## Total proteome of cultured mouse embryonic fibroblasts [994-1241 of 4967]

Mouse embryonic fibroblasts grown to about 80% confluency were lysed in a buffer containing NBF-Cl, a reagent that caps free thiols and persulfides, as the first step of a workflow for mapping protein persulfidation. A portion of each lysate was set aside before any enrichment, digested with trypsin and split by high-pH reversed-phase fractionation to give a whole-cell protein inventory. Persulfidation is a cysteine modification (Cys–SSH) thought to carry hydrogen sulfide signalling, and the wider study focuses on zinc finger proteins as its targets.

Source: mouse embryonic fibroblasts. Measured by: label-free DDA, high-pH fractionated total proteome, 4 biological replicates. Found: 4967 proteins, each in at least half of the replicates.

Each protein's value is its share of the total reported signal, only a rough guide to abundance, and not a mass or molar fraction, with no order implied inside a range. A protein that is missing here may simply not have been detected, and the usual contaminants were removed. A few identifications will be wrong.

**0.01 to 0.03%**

| Gene name | Protein name |
| --- | --- |
| Acaca | Acetyl-CoA carboxylase 1 |
| Acat2 | Acetyl-CoA acetyltransferase, cytosolic |
| Acin1 | Apoptotic chromatin condensation inducer in the nucleus |
| Acot9 | Acyl-coenzyme A thioesterase 9, mitochondrial |
| Actg1 | Actin, cytoplasmic 2 |
| Actr1b | Beta-centractin |
| Adsl | Adenylosuccinate lyase |
| Agps | Alkyldihydroxyacetonephosphate synthase, peroxisomal |
| Apeh | Acylamino-acid-releasing enzyme |
| Apex1 | DNA repair nuclease/redox regulator APEX1 |
| Aqp1 | Aquaporin-1 |
| Arl1 | ADP-ribosylation factor-like protein 1 |
| Asah1 | Acid ceramidase |
| Atp1a2 | Sodium/potassium-transporting ATPase subunit alpha-2 |
| Atp5mg | ATP synthase F(0) complex subunit g, mitochondrial |
| Atxn2l | Ataxin-2-like protein |
| Bcap31 | B-cell receptor-associated protein 31 |
| Bicd2 | Protein bicaudal D homolog 2 |
| Blmh | Bleomycin hydrolase |
| Blvra | Biliverdin reductase A |
| Bpnt2 | Golgi-resident adenosine 3',5'-bisphosphate 3'-phosphatase |
| Cacybp | Calcyclin-binding protein |
| Carm1 | Histone-arginine methyltransferase CARM1 |
| Casp3 | Caspase-3 |
| Cav1 | Caveolin-1 |
| Cavin2 | Caveolae-associated protein 2 |
| Cbfb | Core-binding factor subunit beta |
| Cdc42ep1 | Cdc42 effector protein 1 |
| Cdc5l | Cell division cycle 5-like protein |
| Cep170 | Centrosomal protein of 170 kDa |
| Cfdp1 | Craniofacial development protein 1 |
| Chmp4b | Charged multivesicular body protein 4b |
| Clint1 | Clathrin interactor 1 |
| Cndp2 | Cytosolic non-specific dipeptidase |
| Cnn1 | Calponin-1 |
| Col24a1 | Collagen alpha-1(XXIV) chain |
| Comt | Catechol O-methyltransferase |
| Cops3 | COP9 signalosome complex subunit 3 |
| Copz1 | Coatomer subunit zeta-1 |
| Cox5b | Cytochrome c oxidase subunit 5B, mitochondrial |
| Cpne3 | Copine-3 |
| Crk | Adapter molecule crk |
| Crkl | Crk-like protein |
| Ctnna1 | Catenin alpha-1 |
| Cul4b | Cullin-4B |
| Cyc1 | Cytochrome c1, heme protein, mitochondrial |
| Cyfip1 | Cytoplasmic FMR1-interacting protein 1 |
| Cyp51a1 | Lanosterol 14-alpha demethylase |
| Cyrib | CYFIP-related Rac1 interactor B |
| Dapk3 | Death-associated protein kinase 3 |
| Dcaf13 | DDB1- and CUL4-associated factor 13 |
| Dcakd | Dephospho-CoA kinase domain-containing protein |
| Ddah1 | N(G),N(G)-dimethylarginine dimethylaminohydrolase 1 |
| Ddx18 | ATP-dependent RNA helicase DDX18 |
| Ddx27 | Probable ATP-dependent RNA helicase DDX27 |
| Ddx47 | Probable ATP-dependent RNA helicase DDX47 |
| Dhrs7b | Dehydrogenase/reductase SDR family member 7B |
| Dld | Dihydrolipoyl dehydrogenase, mitochondrial |
| Dnajb1 | DnaJ homolog subfamily B member 1 |
| Dnajb4 | DnaJ homolog subfamily B member 4 |
| Dnajc8 | DnaJ homolog subfamily C member 8 |
| Dnm1l | Dynamin-1-like protein |
| Dok1 | Docking protein 1 |
| Dync1li2 | Cytoplasmic dynein 1 light intermediate chain 2 |
| Edc4 | Enhancer of mRNA-decapping protein 4 |
| Edf1 | Endothelial differentiation-related factor 1 |
| Eif2b2 | Translation initiation factor eIF2B subunit beta |
| Eif2b5 | Translation initiation factor eIF2B subunit epsilon |
| Eif4e | Eukaryotic translation initiation factor 4E |
| Emc1 | ER membrane protein complex subunit 1 |
| Epb41l3 | Band 4.1-like protein 3 |
| Epha2 | Ephrin type-A receptor 2 |
| Esyt2 | Extended synaptotagmin-2 |
| Exosc6 | Exosome complex component MTR3 |
| FAM120A | Constitutive coactivator of PPAR-gamma-like protein 1 |
| Fam162a | Protein FAM162A |
| Farsa | Phenylalanine--tRNA ligase alpha subunit |
| Farsb | Phenylalanine--tRNA ligase beta subunit |
| Fen1 | Flap endonuclease 1 |
| Fkbp2 | Peptidyl-prolyl cis-trans isomerase FKBP2 |
| Flii | Protein flightless-1 homolog |
| Fmr1 | Fragile X messenger ribonucleoprotein 1 |
| Gar1 | H/ACA ribonucleoprotein complex subunit 1 |
| Gja1 | Gap junction alpha-1 protein |
| Gna11 | Guanine nucleotide-binding protein subunit alpha-11 |
| Gnai3 | Guanine nucleotide-binding protein G(i) subunit alpha-3 |
| Gnl3 | Guanine nucleotide-binding protein-like 3 |
| Golga3 | Golgin subfamily A member 3 |
| Grpel1 | GrpE protein homolog 1, mitochondrial |
| Gsk3a | Glycogen synthase kinase-3 alpha |
| Gstm1 | Glutathione S-transferase Mu 1 |
| Gstm5 | Glutathione S-transferase Mu 5 |
| Gtf2f2 | General transcription factor IIF subunit 2 |
| Gtpbp4 | GTP-binding protein 4 |
| H2ac25 | Histone H2A type 3 |
| Hells | Lymphocyte-specific helicase |
| Hnrnpll | Heterogeneous nuclear ribonucleoprotein L-like |
| Hp1bp3 | Heterochromatin protein 1-binding protein 3 |
| Hpcal1 | Hippocalcin-like protein 1 |
| Hspb1 | Heat shock protein beta-1 |
| Idh3g | Isocitrate dehydrogenase [NAD] subunit gamma 1, mitochondrial |
| Igf2bp2 | Insulin-like growth factor 2 mRNA-binding protein 2 |
| Ikbip | Inhibitor of nuclear factor kappa-B kinase-interacting protein |
| Itga3 | Integrin alpha-3 |
| Kpna3 | Importin subunit alpha-4 |
| Kpna6 | Importin subunit alpha-7 |
| Lamc1 | Laminin subunit gamma-1 |
| Lig1 | DNA ligase 1 |
| Lman2 | Vesicular integral-membrane protein VIP36 |
| Lonp1 | Lon protease homolog, mitochondrial |
| Lrpprc | Leucine-rich PPR motif-containing protein, mitochondrial |
| Lrrc47 | Leucine-rich repeat-containing protein 47 |
| M6pr | Cation-dependent mannose-6-phosphate receptor |
| Mad2l1 | Mitotic spindle assembly checkpoint protein MAD2A |
| Man2a1 | Alpha-mannosidase 2 |
| Maoa | Amine oxidase [flavin-containing] A |
| Map1b | Microtubule-associated protein 1B |
| Map7d1 | MAP7 domain-containing protein 1 |
| Me2 | NAD-dependent malic enzyme, mitochondrial |
| Memo1 | Protein MEMO1 |
| Metap2 | Methionine aminopeptidase 2 |
| Mob1b | MOB kinase activator 1B |
| Mrto4 | mRNA turnover protein 4 homolog |
| Mta1 | Metastasis-associated protein MTA1 |
| Mtrex | Exosome RNA helicase MTR4 |
| Myef2 | Myelin expression factor 2 |
| Naa25 | N-alpha-acetyltransferase 25, NatB auxiliary subunit |
| Nat10 | RNA cytidine acetyltransferase |
| Ncapd2 | Condensin complex subunit 1 |
| Ncaph | Condensin complex subunit 2 |
| Ncbp1 | Nuclear cap-binding protein subunit 1 |
| Ncstn | Nicastrin |
| Ndufa4 | Cytochrome c oxidase subunit NDUFA4 |
| Ndufb10 | NADH dehydrogenase [ubiquinone] 1 beta subcomplex subunit 10 |
| Ndufb7 | NADH dehydrogenase [ubiquinone] 1 beta subcomplex subunit 7 |
| Ndufs1 | NADH-ubiquinone oxidoreductase 75 kDa subunit, mitochondrial |
| Ndufs2 | NADH dehydrogenase [ubiquinone] iron-sulfur protein 2, mitochondrial |
| Ndufv2 | NADH dehydrogenase [ubiquinone] flavoprotein 2, mitochondrial |
| Nifk | MKI67 FHA domain-interacting nucleolar phosphoprotein |
| Nisch | Nischarin |
| Nomo1 | BOS complex subunit NOMO1 |
| Nt5c | 5'(3')-deoxyribonucleotidase, cytosolic type |
| Nudt21 | Cleavage and polyadenylation specificity factor subunit 5 |
| Nup155 | Nuclear pore complex protein Nup155 |
| Nup35 | Nucleoporin NUP35 |
| Nup62 | Nuclear pore glycoprotein p62 |
| Nup98 | Nuclear pore complex protein Nup98-Nup96 |
| Ogdh | 2-oxoglutarate dehydrogenase complex component E1 |
| Otud4 | OTU domain-containing protein 4 |
| P4ha2 | Prolyl 4-hydroxylase subunit alpha-2 |
| Papss1 | Bifunctional 3'-phosphoadenosine 5'-phosphosulfate synthase 1 |
| Parva | Alpha-parvin |
| Pbk | Lymphokine-activated killer T-cell-originated protein kinase |
| Pef1 | Peflin |
| Pelp1 | Proline-, glutamic acid- and leucine-rich protein 1 |
| Pgm2 | Phosphopentomutase |
| Pgp | Glycerol-3-phosphate phosphatase |
| Pgrmc1 | Membrane-associated progesterone receptor component 1 |
| Pin1 | Peptidyl-prolyl cis-trans isomerase NIMA-interacting 1 |
| Pitrm1 | Presequence protease, mitochondrial |
| Plcb3 | 1-phosphatidylinositol 4,5-bisphosphate phosphodiesterase beta-3 |
| Plcg1 | 1-phosphatidylinositol 4,5-bisphosphate phosphodiesterase gamma-1 |
| Pmm2 | Phosphomannomutase 2 |
| Pno1 | RNA-binding protein PNO1 |
| Poldip3 | Polymerase delta-interacting protein 3 |
| Polr1b | DNA-directed RNA polymerase I subunit RPA2 |
| Polr2b | DNA-directed RNA polymerase II subunit RPB2 |
| Ppp1r18 | Phostensin |
| Ppp1r8 | Nuclear inhibitor of protein phosphatase 1 |
| Ppp4c | Serine/threonine-protein phosphatase 4 catalytic subunit |
| Ppp5c | Serine/threonine-protein phosphatase 5 |
| Praf2 | PRA1 family protein 2 |
| Prpf40a | Pre-mRNA-processing factor 40 homolog A |
| Ptrh2 | Peptidyl-tRNA hydrolase 2, mitochondrial |
| Purb | Transcriptional regulator protein Pur-beta |
| Pycr2 | Pyrroline-5-carboxylate reductase 2 |
| Pygb | Glycogen phosphorylase, brain form |
| Qki | KH domain-containing RNA-binding protein QKI |
| Rab10 | Ras-related protein Rab-10 |
| Rbbp7 | Histone-binding protein RBBP7 |
| Rbm10 | RNA-binding protein 10 |
| Rfc4 | Replication factor C subunit 4 |
| Ripk1 | Receptor-interacting serine/threonine-protein kinase 1 |
| Rpa3 | Replication protein A 14 kDa subunit |
| Rpl32 | Large ribosomal subunit protein eL32 |
| Rps19bp1 | Active regulator of SIRT1 |
| RTRAF | RNA transcription, translation and transport factor protein |
| Sacm1l | Phosphatidylinositol-3-phosphatase SAC1 |
| Sart3 | Spliceosome associated factor 3, U4/U6 recycling protein |
| Sbds | Ribosome maturation protein SBDS |
| Sec23b | Protein transport protein Sec23B |
| Sec63 | Translocation protein SEC63 homolog |
| Sf3a2 | Splicing factor 3A subunit 2 |
| Sf3b6 | Splicing factor 3B subunit 6 |
| Sgpl1 | Sphingosine-1-phosphate lyase 1 |
| Shmt1 | Serine hydroxymethyltransferase, cytosolic |
| Slc25a12 | Electrogenic aspartate/glutamate antiporter SLC25A12, mitochondrial |
| Slit2 | Slit homolog 2 protein |
| Sltm | SAFB-like transcription modulator |
| Smc3 | Structural maintenance of chromosomes protein 3 |
| Snap23 | Synaptosomal-associated protein 23 |
| Snx12 | Sorting nexin-12 |
| Snx4 | Sorting nexin-4 |
| Spag7 | Sperm-associated antigen 7 |
| Spcs2 | Signal peptidase complex subunit 2 |
| Srp68 | Signal recognition particle subunit SRP68 |
| Srrt | Serrate RNA effector molecule homolog |
| Srsf9 | Serine/arginine-rich splicing factor 9 |
| Supt5h | Transcription elongation factor SPT5 |
| Tax1bp3 | Tax1-binding protein 3 |
| Tbc1d15 | TBC1 domain family member 15 |
| Tecr | Very-long-chain enoyl-CoA reductase |
| Thrap3 | Thyroid hormone receptor-associated protein 3 |
| Tiprl | TIP41-like protein |
| Tm9sf4 | Transmembrane 9 superfamily member 4 |
| Tmed2 | Transmembrane emp24 domain-containing protein 2 |
| Tmem109 | Voltage-gated monoatomic cation channel TMEM109 |
| Tmem263 | Transmembrane protein 263 |
| Tmpo | Lamina-associated polypeptide 2, isoforms alpha/zeta |
| Tmtc3 | Protein O-mannosyl-transferase TMTC3 |
| Tmx1 | Thioredoxin-related transmembrane protein 1 |
| Tmx3 | Protein disulfide-isomerase TMX3 |
| Tnks1bp1 | 182 kDa tankyrase-1-binding protein |
| Tomm20 | Mitochondrial import receptor subunit TOM20 homolog |
| Tomm40 | Mitochondrial import receptor subunit TOM40 homolog |
| Tomm70 | Mitochondrial import receptor subunit TOM70 |
| Tpd52l2 | Tumor protein D54 |
| Trappc12 | Trafficking protein particle complex subunit 12 |
| U2af1 | Splicing factor U2AF 35 kDa subunit |
| Uap1l1 | UDP-N-acetylhexosamine pyrophosphorylase-like protein 1 |
| Uba3 | NEDD8-activating enzyme E1 catalytic subunit |
| Ubap2 | Ubiquitin-associated protein 2 |
| Ube2j1 | Ubiquitin-conjugating enzyme E2 J1 |
| Ubqln1 | Ubiquilin-1 |
| Ubtf | Nucleolar transcription factor 1 |
| Uchl3 | Ubiquitin carboxyl-terminal hydrolase isozyme L3 |
| Uqcrfs1 | Cytochrome b-c1 complex subunit Rieske, mitochondrial |
| Uso1 | General vesicular transport factor p115 |
| Vapb | Vesicle-associated membrane protein-associated protein B |
| Vps26b | Vacuolar protein sorting-associated protein 26B |
| Vrk1 | Serine/threonine-protein kinase VRK1 |
| Vti1b | Vesicle transport through interaction with t-SNAREs homolog 1B |
| Wdr77 | Methylosome protein WDR77 |
| Xab2 | Pre-mRNA-splicing factor SYF1 |
| Yif1b | Protein YIF1B |
| Ykt6 | Synaptobrevin homolog YKT6 |
| Znf207 | BUB3-interacting and GLEBS motif-containing protein ZNF207 |
| Znf638 | Zinc finger protein 638 |